## Vwf, von Willebrand factor in Mus musculus

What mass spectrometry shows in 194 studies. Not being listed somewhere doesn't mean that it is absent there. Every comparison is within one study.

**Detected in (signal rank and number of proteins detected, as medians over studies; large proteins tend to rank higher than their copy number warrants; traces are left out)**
- small intestine  no. 180 of 6900 (1 study)
- synovial fluid  no. 150 of 2000 (1 study)
- cerebral microvessels  no. 200 of 2300 (1 study)
- lineage-negative bone marrow cells  no. 280 of 4000 (1 study)
- blood serum  no. 150 of 520 (5 studies, 81 to 260)
- blood basophils  no. 450 of 3700 (1 study)
- middle cerebral artery  no. 300 of 1100 (1 study)
- blood plasma  no. 270 of 800 (12 studies, middle half 200 to 330)
- superior mesenteric artery  no. 470 of 2400 (1 study)
- aorta  no. 640 of 4000 (4 studies, 490 to 790)
- subcutaneous adipose tissue  no. 980 of 8700 (1 study)
- visceral adipose tissue  no. 1000 of 8700 (1 study)
- small mesenteric artery  no. 360 of 1100 (1 study)
- lung  no. 800 of 5000 (21 studies, middle half 480 to 930)
- thoracic aorta  no. 780 of 4400 (2 studies, 360 to 1200)
- spleen  no. 980 of 6300 (12 studies, middle half 640 to 2100)
- aortic arch  no. 550 of 1900 (2 studies, 280 to 830)
- ascites  no. 490 of 1500 (2 studies, 470 to 510)
- circle of Willis  no. 820 of 4000 (1 study)
- lung tumor  no. 1000 of 5500 (1 study)
- muscle  no. 940 of 3500 (1 study)
- bone marrow inflammatory monocytes  no. 1400 of 6700 (1 study)
- brain endothelial cells  no. 1100 of 3700 (6 studies, 620 to 3000)
- blood myeloid cells  no. 1400 of 6000 (1 study)
- bone marrow  no. 1200 of 4400 (4 studies, 990 to 2600)
- diaphragm  no. 1400 of 6100 (1 study)
- right atrium  no. 1400 of 5500 (2 studies, 1200 to 1600)
- cerebrospinal fluid  no. 850 of 1900 (3 studies, 560 to 1000)
- forebrain  no. 1800 of 7600 (1 study)
- tendon  no. 1300 of 3600 (1 study)
- jejunum  no. 2000 of 7600 (2 studies, 1100 to 2800)
- heart  no. 1700 of 4700 (18 studies, middle half 910 to 2100)
- dorsal root ganglion  no. 2500 of 8800 (2 studies, 2000 to 2900)
- sciatic nerve  no. 2200 of 7000 (3 studies, 2100 to 3300)
- lung neutrophils  no. 1600 of 3800 (1 study)
- left atrium  no. 2000 of 5300 (2 studies, 1600 to 2400)
- brown adipose tissue  no. 2200 of 6000 (4 studies, 1400 to 4000)
- subcutaneous white adipose tissue  no. 2500 of 7100 (2 studies, 2400 to 2500)
- gonadal adipose tissue  no. 2400 of 6400 (1 study)
- ileum  no. 2400 of 6100 (1 study)
- epididymal white adipose tissue  no. 2200 of 4800 (5 studies, 1300 to 2900)
- glomerulus  no. 2500 of 6200 (4 studies, 1300 to 3600)
- CD4+ T cells  no. 2800 of 7100 (4 studies, 270 to 3800)
- femur  no. 2700 of 6200 (1 study)
- right ventricle  no. 2400 of 4800 (4 studies, 870 to 2500)
- bEnd.3 cells  no. 2500 of 5300 (2 studies, 1800 to 3300)
- cardiomyocytes  no. 2600 of 5500 (1 study)
- prefrontal cortex  no. 2700 of 6200 (1 study)
- cecum  no. 2300 of 4200 (1 study)
- gastrocnemius muscle  no. 2300 of 4300 (2 studies, 2300 to 2400)
- adipose tissue  no. 2900 of 6500 (1 study)
- colon  no. 3100 of 7500 (5 studies, 910 to 6300)
- left ventricle  no. 2500 of 4800 (5 studies, 920 to 3200)
- olfactory bulb  no. 1900 of 2800 (1 study)
- kidney  no. 3000 of 6700 (6 studies, 1600 to 4500)
- calvaria  no. 2500 of 4600 (1 study)
- kidney glomerulus  no. 3500 of 8800 (1 study)
- stomach  no. 3300 of 7700 (3 studies, 2300 to 4500)
- forearm bone  no. 3100 of 6400 (1 study)
- splenic red pulp macrophages  no. 3200 of 6400 (1 study)
- pelvis  no. 3200 of 6100 (1 study)
- hippocampus  no. 3400 of 6800 (3 studies, 3400 to 4500)
- soleus muscle  no. 2900 of 5100 (2 studies, 2700 to 3200)
- proximal colon  no. 3200 of 5900 (1 study)
- glomeruli  no. 4100 of 9700 (1 study)
- skeletal muscle  no. 2600 of 3800 (5 studies, 2200 to 5300)
- cortical GFP-negative cells  no. 2900 of 4700 (1 study)
- liver  no. 3300 of 6100 (28 studies, middle half 2700 to 3800)
- paw skin  no. 3600 of 6900 (2 studies, 3500 to 3600)
- intestine  no. 4000 of 7600 (3 studies, 1300 to 4000)
- distal colon  no. 3600 of 6000 (1 study)
- large intestine  no. 4100 of 7300 (1 study)
- microglia  no. 4300 of 7800 (2 studies, 3500 to 5100)
- preosteoclasts  no. 3800 of 5600 (1 study)
- mammary xenograft tumor (Homo sapiens with Mus musculus)  no. 4700 of 8100 (1 study)
- brain  no. 4300 of 6500 (6 studies, 1900 to 4900)
- ovary  no. 4100 of 5900 (1 study)
- gonadal white adipocytes  no. 4900 of 7600 (1 study)
- IMG microglial cells  no. 5400 of 8300 (1 study)
- pancreas  no. 5300 of 7900 (1 study)
- thymus  no. 5500 of 8000 (1 study)

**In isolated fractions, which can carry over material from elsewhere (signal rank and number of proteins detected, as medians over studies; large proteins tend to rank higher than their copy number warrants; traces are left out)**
- dermal microvascular endothelial cells, extracellular vesicles  no. 36 of 3300 (1 study)
- blood plasma, extracellular vesicles (Mus musculus with Homo sapiens with Plasmodium vivax)  no. 18 of 250 (1 study)
- brain endothelial cells, culture medium  no. 91 of 2000 (1 study)
- lung, nuclear extract  no. 280 of 7400 (1 study)
- blood serum, glycoprotein enrichment  no. 110 of 600 (1 study)
- blood serum, depleted of abundant proteins  no. 150 of 680 (2 studies, 140 to 160)
- blood plasma, extracellular vesicles  no. 200 of 1200 (2 studies, 99 to 300)
- heart, decellularized extracellular matrix  no. 360 of 2600 (1 study)
- heart, mitochondria  no. 330 of 2000 (1 study)
- liver, extracellular matrix  no. 420 of 2800 (1 study)
- pancreas, extracellular matrix-enriched fraction  no. 310 of 1200 (1 study)
- lung, integral membranes  no. 420 of 2200 (1 study)
- spleen, integral membranes  no. 440 of 2200 (1 study)
- lung, extracellular vesicles  no. 740 of 3600 (1 study)
- brain microvessels, microvascular fragments  no. 2300 of 9100 (1 study)

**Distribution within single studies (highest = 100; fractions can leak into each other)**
- right atrium 100, left atrium 53, right ventricle 28, left ventricle 25
- lung 100, spleen 5
- liver 100, kidney 77, brain 55
- lung 100, spleen 57, bone marrow 45, skeletal muscle 21, down to small intestine 5
- sciatic nerve 100, dorsal root ganglion 96, dorsal spinal cord 38, paw skin 37

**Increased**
- cytoplasmic fraction of bone marrow cells from INR leukemic mice co-cultured with bone marrow endothelial cells; Compound 27 Elovl1 inhibitor (5 days) vs vehicle: 2.3-fold (n=3)
- membrane fraction of bone marrow cells from INR leukemic mice co-cultured with bone marrow endothelial cells; Compound 27 Elovl1 inhibitor (7 days) vs vehicle: 3-fold (n=3)
- interscapular brown adipose tissue of mice; high-fat diet vs normal chow diet: 1.5-fold (n=4)
- distal colon of mice; treated vs untreated: 1.6-fold (n=8)
- left ventricle of adult mice; chronic hypoxia added to high-fat diet and L-NAME vs high-fat diet and L-NAME alone: 1.8-fold (n=5)
- right ventricle of mice; Pkp2 conditional knockout vs control: 1.4-fold (n=5)
- spleen of C57BL/6J mice; 4 weeks vs 1 week of age: 2.2-fold (n=10)
- striatum of 30-week-old male mice; PolgA mtDNA mutator vs wild type, both sedentary: 1.5-fold (n=4)

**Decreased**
- aorta of Ldlr-deficient mice; high-fat diet vs regular chow diet, 6 months: 1.6-fold (n=4)
- mouse brain endothelial bEnd.3 cells; 5 uM corticosterone (24 h) vs medium control: 1.5-fold (n=5)
- blood plasma of mice; Stab2 knockout vs wild type: 3.3-fold (n=5)
- blood plasma of C57BL/6 (Black) mice; 12 days after Trypanosoma brucei brucei infection vs before infection, in control Black mice: 3.6-fold (n=3)
- decellularized extracellular matrix of colon from mice; DSS colitis day 10 vs healthy: 2-fold (n=5)
- decellularized extracellular matrix of colon from mice; DSS colitis day 80 vs healthy: 1.7-fold (n=5)
- cultured dorsal root ganglion explants of adult wild-type mice; oxaliplatin (25 uM, 48 h) vs vehicle: 1.6-fold (n=4)
- medium conditioned for 24 h by gonadal white adipose tissue adipocytes from high-fat-diet-fed mice; medium from Atg7 knockout adipocytes vs medium from wild type adipocytes, both on high-fat diet: 2.8-fold (n=4)
- intestinal epithelial cells isolated from the colon of mice; wild-type Citrobacter rodentium infection vs uninfected: 1.7-fold (n=2)
- livers of adult female mice after 24 h fasting; hepatocyte Tsc1 knockout with RagA GTP vs wild type: 1.3-fold (n=4)
- lung of adult male C57BL/6 mice; LPS plus insulin vs saline control: 1.6-fold (n=3)
- primary hepatocytes isolated from liver of adult male C57BL/6NTac mice and 2D-cultured vs liver of adult male C57BL/6NTac mice; 24 h 2D culture of primary hepatocytes vs whole liver: quantified only in Liver (n=8)

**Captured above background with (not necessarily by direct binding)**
- anti-PROX1 and control IgG chromatin pull-downs from crosslinked nuclear extracts of liver of adult C57BL/6N mice; PROX1 pull-down vs control IgG: quantified only in PROX1 (n=4)

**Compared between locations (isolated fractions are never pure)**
- Mus musculus; brain capillary fraction vs whole brain lysate: 24-fold higher (n=4)
- Mus musculus; isolated brain endothelial cells vs full brain tissue: 110-fold higher (n=4)
- Mus musculus; dorsal spinal cord vs dorsal root ganglia: 2.5-fold lower (n=6)
- Mus musculus; kidney vs brain: 1.4-fold higher (n=2)
- heart tissue of mice; left atrium vs left ventricle: 2.1-fold higher (n=3)
- Mus musculus; liver vs brain: 1.8-fold higher (n=2)
- Mus musculus; lung vs kidney: quantified only in lung (n=3)
- Mus musculus membranes; lung vs liver: 7.1-fold higher (n=3)
- Mus musculus nuclear extract; lung vs liver, ZT7: 27-fold higher (n=3)
- Mus musculus nuclear extract; lung vs liver, ZT10: 44-fold higher (n=3)
- heart tissue of mice; right atrium vs right ventricle: 3.6-fold higher (n=3)
- soleus muscle of mice, dissected into parts; tendon vs muscle-tendon junction: 3.8-fold higher (n=4)
- Mus musculus; thymus vs spleen: quantified only in spleen (n=3)

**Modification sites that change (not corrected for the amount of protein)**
- T1468 O-GalNAc glycosylation (Q8CIZ8): submandibular gland of six-month-old female mice; Galnt3 knockout vs wild type: 1.3-fold lower (n=2)
- T1468 O-GalNAc glycosylation (Q8CIZ8): submandibular gland of six-month-old male mice; Galnt3 knockout vs wild type: 1.4-fold lower (n=2)
- T1477 O-GalNAc glycosylation (Q8CIZ8): submandibular gland of six-month-old female mice; Galnt3 knockout vs wild type: 1.3-fold lower (n=2)
- T1477 O-GalNAc glycosylation (Q8CIZ8): submandibular gland of six-month-old male mice; Galnt3 knockout vs wild type: 1.3-fold lower (n=2)